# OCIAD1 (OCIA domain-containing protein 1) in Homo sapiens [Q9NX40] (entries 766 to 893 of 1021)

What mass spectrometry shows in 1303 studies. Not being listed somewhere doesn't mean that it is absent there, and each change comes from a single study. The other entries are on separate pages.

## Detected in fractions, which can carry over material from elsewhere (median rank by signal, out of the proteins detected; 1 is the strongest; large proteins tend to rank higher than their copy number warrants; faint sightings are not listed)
- U2OS cells, mitochondrial membranes	#380 of 3600 (1 study)
- dermal fibroblasts, extracellular matrix	#240 of 1400 (1 study)
- retina, RIPA buffer extract	#480 of 4600 (1 study)
- HEK293 cells, mitochondria	#380 of 2900 (7 studies, 64 to 520)
- Caco-2 cells, membranes	#370 of 2600 (1 study)
- SK-N-BE(2)-C cells, plasma membrane	#510 of 4900 (1 study)
- Kelly cells, plasma membrane	#440 of 3400 (1 study)
- N/TERT keratinocytes, cell surface	#410 of 2800 (1 study)
- lung adenocarcinoma cell lines, membranes	#360 of 2200 (1 study)
- HL-60 cells, nucleus	#350 of 1900 (1 study)
- SH-SY5Y cells, extracellular neuromelanin-like granules	#350 of 1900 (1 study)
- hippocampus, RIPA buffer extract	#540 of 4200 (1 study)
- HCT116 cells, membranes	#480 of 3100 (2 studies, 280 to 670)
- IMR-5 cells, plasma membrane	#600 of 4500 (1 study)
- SK-N-AS cells, plasma membrane	#600 of 4400 (1 study)
- HepG2 cells, mitochondria	#380 of 1700 (1 study)
- K562 cells, mitochondria	#530 of 3100 (1 study)
- NCCIT cells, membranes	#570 of 3400 (1 study)
- retinal pigment epithelium, mitochondria-enriched fraction	#630 of 4100 (1 study)
- K562 cells, mitochondria soluble fraction	#500 of 2200 (1 study)
- engineered vascular tissue, soluble extract	#960 of 8100 (1 study)
- NCI-H358 cells in decellularized lung scaffold, extracellular matrix extract (Homo sapiens with Rattus norvegicus)	#580 of 3000 (1 study)
- HEK293F cells, sucrose cushion pellet	#480 of 2000 (1 study)
- SH-SY5Y cells, plasma membrane	#750 of 4600 (1 study)
- skin, amyloid fibril extract	#480 of 1900 (1 study)
- MDA-MB-231 cells, nucleus	#750 of 4600 (1 study)
- kidney tubulointerstitium, cellular fraction	#500 of 2000 (1 study)
- NB-EBC1 cells, plasma membrane	#790 of 5000 (1 study)
- pancreatic cancer cell lines, nucleus	#600 of 2800 (1 study)
- NLF cells, plasma membrane	#790 of 4300 (1 study)
- U2OS cells, chromatin	#670 of 3100 (1 study)
- liver, low-speed pellet	#750 of 3600 (1 study)
- glomerulus, cellular fraction	#610 of 2300 (1 study)
- BEAS-2B cells, cytoplasm	#810 of 3800 (1 study)
- apoptotic bodies, extracellular vesicles	#630 of 2200 (1 study)
- liver, microsomes	#860 of 3800 (1 study)
- fibroblasts, mitochondria-enriched membranes	#770 of 3100 (1 study)
- 16HBE14o- cells, microvesicles	#910 of 3800 (1 study)
- HEK293 cells, soluble fraction	#1000 of 4300 (1 study)
- PNT2 cells, membranes	#850 of 3000 (1 study)
- HCT116 cells, nucleus	#990 of 4100 (2 studies, 960 to 1000)
- NBL-S cells, plasma membrane	#1100 of 4800 (1 study)
- rhabdomyosarcoma cells, membranes	#1000 of 4500 (1 study)
- U2OS cells, microtubule-enriched residue	#850 of 2800 (1 study)
- kidney organoids, cellular fraction	#1100 of 4100 (1 study)
- IMR-90 cells, insoluble fraction	#1500 of 7300 (1 study)
- foreskin fibroblasts, nucleus	#1200 of 4500 (1 study)
- cerebral cortex, microvessels	#1500 of 6100 (1 study)
- HEK293 cells, chromatin	#1300 of 4500 (1 study)
- LS1034 cells, culture medium	#1500 of 5700 (1 study)
- SW480 cells, culture medium	#1500 of 5100 (1 study)
- iPSC-derived cardiac fibroblast matrix, decellularized extracellular matrix	#1600 of 5700 (1 study)
- IMR-90 cells, soluble fraction	#1900 of 7100 (1 study)

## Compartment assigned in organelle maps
- mitochondrion (UniProt gives endosome)	NCI-H1568 cells, NCI-H1975 cells, NCI-H2009 cells, NCI-H727 cells, Flp-In 293 cells, MRC-5 cells, fibroblasts, HFFF2 cells, U2OS cells, HEK293 cells, SGBS adipocytes, THP-1 cells, iNeurons, iPSC-CMs, A549 cells

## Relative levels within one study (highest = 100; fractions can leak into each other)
- HCC1419 cells 100, HCC38 cells 93, T47D cells 75, BT-20 cells 74, down to SUM149PT cells 53
- induced pluripotent stem cells 100, neural progenitor cells 53, cortical neurons 45
- hepatocytes 100, hepatic stellate cells 27, Kupffer cells 26, liver sinusoidal endothelial cells 12
- HL-60 cells 100, Kasumi-1 cells 98, MM6 cells 95, MM1 cells 92, down to UT-7 cells 34
- SK-MEL-1 cells 100, SK-MEL-3 cells 63, G-361 cells 52, SH-4 cells 44, down to RPMI-7951 cells 29
- TT cells 100, SU.86.86 cells 87, KYSE-270 cells 45, COR-L24 cells 10
- Caco-2 cells membranes 100, PNT2 cells membranes 45, SK-BR-3 cells membranes 17
- fractions of trophectoderm stem cells: nanovesicles 100, whole 26
- Hep3B cells 100, PH5CH hepatocytes 88, PLC/PRF/5 cells 70, HLE cells 67, down to Huh7 cells 31
- NCI-H2030 cells 100, K562 cells 88, BLM cells 68, SK-MEL-2 cells 66, down to A431 cells 34
- Panc 10.05 cells 100, HPAC cells 94, PANC-1 cells 72, MIA PaCa-2 cells 46, down to SW1990 cells 13
- Hep3B cells 100, PH5CH cells 87, PLC/PRF/5 cells 71, HLE cells 67, down to Huh7 cells 31
- astrocytes 100, GIN8 cells 60, GIN28 cells 58, GIN31 cells 38
- astrocytes membranes 100, GIN28 cells membranes 78, GIN8 cells membranes 75, GIN31 cells membranes 36
- CaOV3 cells 100, NIH:OVCAR-3 cells 71, A2780 cells 61, JHOC-5 cells 50, down to SK-OV-3 cells 28
- NOMO-1 cells 100, K562 cells 56, MOLM-16 cells 40
- MCF10A cells 100, MDA-MB-231 cells 65, BT-549 cells 33
- fractions of MDA-MB-231 cells: motile vesicles 100, blebbisomes 70, large extracellular vesicles 43, small extracellular vesicles 2

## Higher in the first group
- vemurafenib (24 h) vs untreated [human A375 melanoma cells]: 1.6-fold (n=3)
- SARS-CoV-2 infection vs mock [primary human brain astrocytes cultured from healthy cortical tissue]: 1.5-fold (n=3)
- HIV-1 and SARS-CoV-2 co-infection vs mock [primary human brain astrocytes cultured from healthy cortical tissue]: 1.6-fold (n=3)
- adipogenic differentiation (14 days) vs undifferentiated [human bone marrow-derived mesenchymal stromal cells expanded in culture]: 2-fold (n=5)
- 90 days of differentiation vs undifferentiated stem cells [human neocortex-derived neuroepithelial stem cell cultures]: 1.7-fold (n=3)
- 120 days of differentiation vs undifferentiated stem cells [human neocortex-derived neuroepithelial stem cell cultures]: 1.9-fold (n=2)
- rosiglitazone vs solvent control [adipocytes differentiated in culture from stromal vascular fraction cells of human subcutaneous adipose tissue]: 1.9-fold (n=7)
- YRDC knockdown vs control knockdown, both in high threonine medium [human GSC456 glioblastoma stem cells]: 1.3-fold (n=4)
- YME1L siRNA vs control siRNA, in wild type [mitochondria isolated from human HEK293 cells]: 1.5-fold (n=3)
- MG132 vs DMSO in complete medium [human HEK293T cells]: 1.7-fold (n=4)
- HCMV infection (72 h) vs mock, in ZAP knockout cells [human HFF-1 foreskin fibroblasts]: 1.5-fold (n=4)
- Torin2 (24 h) vs DMSO [human HMC3 microglial cells]: 1.6-fold (n=3)
- PHD2 and GSTP1 double knockout vs control [human HT29 colorectal cancer cells]: 1.5-fold (n=3)
- replicative senescent vs proliferative, both ATP-supplemented [NP-40-insoluble fraction of human IMR90 lung fibroblasts]: 1.5-fold (n=4)
- Inflachromene (5 days) vs untreated [proliferative early-passage human IMR90 lung fibroblasts]: 1.7-fold (n=3)
- day 60 vs day 5 of maturation, wild type [human iPSC-derived cardiomyocytes]: 2.6-fold (n=3)
- day 17 of differentiation vs day 0 iPSCs [human Ff-I01 iPSCs differentiated into hepatocyte-like cells in 2D culture]: 1.5-fold (n=2)
- chronic BRAF-inhibitor resistant vs parental, both DMSO-treated [human K029A melanoma cells]: 1.6-fold (n=3)
- chromophobe renal cell carcinoma tumour vs adjacent healthy kidney tissue [adjacent non-tumour kidney tissue from patients with chromophobe renal cell carcinoma]: 1.7-fold (n=10)
- differentiation day 2 (48 h) vs proliferating myoblasts (day -1) [immortalized human KM155C25 skeletal muscle satellite cells]: 1.3-fold (n=3)
- differentiation day 3 (72 h) vs proliferating myoblasts (day -1) [immortalized human KM155C25 skeletal muscle satellite cells]: 1.4-fold (n=3)
- differentiation day 4 (96 h) vs proliferating myoblasts (day -1) [immortalized human KM155C25 skeletal muscle satellite cells]: 1.4-fold (n=3)
- M1 macrophages vs monocytes [monocyte-derived myeloid cells from healthy human blood donors vs monocytes from healthy human blood donors]: 2.3-fold (n=3)
- M2 macrophages vs monocytes [monocyte-derived myeloid cells from healthy human blood donors vs monocytes from healthy human blood donors]: 2.6-fold (n=3)
- PMA (96 h) vs untreated [human MO3.13 oligodendroglial cell line]: 1.5-fold (n=3)
- CAF-induced MDSC vs immature dendritic cells [monocyte-derived myeloid cells from healthy human blood donors]: 1.9-fold (n=3)
- RMC-7977 (168 h) vs DMSO [human PANC-1 pancreatic cancer cells]: 1.5-fold (n=3)
- day 59 duct-like organoids vs day 13 pancreatic progenitors [pancreatic cells differentiated in vitro from human embryonic stem cell line HUES8]: 1.4-fold (n=3)
- 500 nM brequinar (7 days) vs DMSO [human PaTu-8902 pancreatic cancer cells]: 1.3-fold (n=3)
- 5 uM brequinar (7 days) vs DMSO [human PaTu-8902 pancreatic cancer cells]: 1.4-fold (n=3)
- day 8 vs day 0 of neuronal induction, 2D culture [human ReNcell neural stem cells differentiated into neurons]: 1.5-fold (n=2)
- day 18 vs day 0 of neuronal induction, 2D culture [human ReNcell neural stem cells differentiated into neurons]: 1.5-fold (n=2)
- miR-143 mimic vs scrambled control miRNA [primary human retinal endothelial cells]: 1.7-fold (n=4)
- retinoic acid (7 days) vs vehicle [human SH-SY5Y neuroblastoma cells]: 1.8-fold (n=3)
- retinoic acid in 10% FBS for 6 days vs undifferentiated [human SH-SY5Y neuroblastoma cells]: 1.6-fold (n=3)
- differentiation for 10 days vs undifferentiated, wild type [human SH-SY5Y neuroblastoma cells]: 2.5-fold (n=3)
- VZV infection (22 h) vs uninfected [human SK-N-BE2 neuroblastoma cells]: 1.7-fold (n=4)
- FB23-2 (8 µM, 24 h) vs DMSO [patient-derived SU-DIPGXIII diffuse midline glioma cells]: 1.8-fold (n=3)
- Semliki Forest virus infection vs mock [human THP-1 cells]: 1.6-fold (n=4)
- PMA-differentiated M0 macrophages vs undifferentiated THP-1 monocytes [PMA-differentiated human THP-1 macrophages vs human THP-1 cells]: 2.8-fold (n=3)
- TBXT-inhibiting DARPin D4 vs control DARPin E3_5, both with non-targeting sgRNA [human UM-Chor1 chordoma cells expressing Cas9]: 1.5-fold (n=3)

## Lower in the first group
- prototypic OROV BeAn infection vs mock [brain organoids derived from human induced pluripotent stem cells]: 3.7-fold (n=3)
- novel reassortant OROV infection vs mock [brain organoids derived from human induced pluripotent stem cells]: 3.6-fold (n=3)
- BT-549 triple-negative breast cancer cells vs non-tumorigenic MCF-10A cells [human BT-549 breast cancer cells vs human MCF-10A breast epithelial cells]: 2.9-fold (n=9)
- SARS-CoV-2 infection (24 h) vs mock [human Calu-3 cells]: 1.6-fold (n=3)
- day 43 vs day 0 of differentiation [human cerebral organoids derived from stem cells]: 1.4-fold (n=4)
- day 70 vs day 0 of differentiation [human cerebral organoids derived from stem cells]: 1.5-fold (n=4)
- day 120 vs day 0 of differentiation [human cerebral organoids derived from stem cells]: 1.4-fold (n=4)
- embryoid body differentiation vs undifferentiated stem cells [embryoid bodies differentiated from human HS980 embryonic stem cells vs human HS980 embryonic stem cells]: 1.4-fold (n=3)
- BI03058451 (1 µM, 24 h) vs DMSO [human HEK293 cells]: 1.5-fold (n=3)
- cycloheximide (100 µg/ml, 24 h) vs DMSO [human HEK293 cells]: 1.5-fold (n=3)
- CC-885 (1 µM, 24 h) vs DMSO [human HEK293 cells]: 1.5-fold (n=3)
- day 12 of hepatogenic differentiation vs day 0 undifferentiated [human induced pluripotent stem cells undergoing hepatogenic differentiation]: 1.7-fold (n=4)
- HNF4A DNA-binding domain deletion vs wild type, at day 9 [hepatic progenitor cells (day 9 of differentiation) derived from human embryonic stem cells]: 1.6-fold (n=4)
- Ngn2-induced neurons (18 days) vs hiPSCs [human hiPSC-derived Ngn2-induced neurons vs human hiPSCs]: 1.6-fold (n=2)
- day 2 vs day 0 of neuronal differentiation [H9 human embryonic stem cells differentiating into induced neurons by NGN2 induction]: 1.5-fold (n=2)